**PA1287, Glutathione peroxidase, Pseudomonas aeruginosa**

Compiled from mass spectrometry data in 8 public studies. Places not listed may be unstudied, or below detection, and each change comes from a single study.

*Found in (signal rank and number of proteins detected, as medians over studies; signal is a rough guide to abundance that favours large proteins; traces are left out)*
* cultured cells | no. 1500 of 2800 (7 studies, 670 to 1900)

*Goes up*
* 10 µM D3 vs DMSO [Pseudomonas aeruginosa PAO1 cells]: 2x (n=4)

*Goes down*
* aztreonam (4 h) vs untreated 4 h control [Pseudomonas aeruginosa clinical isolate LESB58 grown in cation-adjusted Mueller-Hinton broth]: 6.5x (n=4)
* carbenicillin (4 h) vs untreated 4 h control [Pseudomonas aeruginosa clinical isolate LESB58 grown in cation-adjusted Mueller-Hinton broth]: 10x (n=4)
* piperacillin (4 h) vs untreated 4 h control [Pseudomonas aeruginosa clinical isolate LESB58 grown in cation-adjusted Mueller-Hinton broth]: 6x (n=4)
* oxaborole-resistant mutant 7 vs wild type [Pseudomonas aeruginosa cultured in LB medium to early stationary phase]: 1.8x (n=4)
* oxaborole-resistant mutant 10 vs wild type [Pseudomonas aeruginosa cultured in LB medium to early stationary phase]: 1.9x (n=4)
* oxaborole-resistant mutant 11 vs wild type [Pseudomonas aeruginosa cultured in LB medium to early stationary phase]: 2.2x (n=4)

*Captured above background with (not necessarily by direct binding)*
* heme probe IW02 vs DMSO [probe-labelled, biotin-enriched proteins from Pseudomonas aeruginosa PAO1 cells]: 2.6x (n=4)